Toxoplasma gondii TGGT1_277500 – putative 26S proteasome regulatory subunit 7

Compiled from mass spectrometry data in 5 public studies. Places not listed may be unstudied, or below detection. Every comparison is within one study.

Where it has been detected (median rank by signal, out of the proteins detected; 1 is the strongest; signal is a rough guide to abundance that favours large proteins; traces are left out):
* tachyzoites  no. 400 of 4400 (3 studies, 380 to 450)
* cultured cells  no. 580 of 2600 (1 study)

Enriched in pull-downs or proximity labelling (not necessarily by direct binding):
* anti-HA immunoprecipitations from Toxoplasma gondii tachyzoites | SDHB-HA pull-down vs QCR2-HA pull-down | 2.5× (n=4)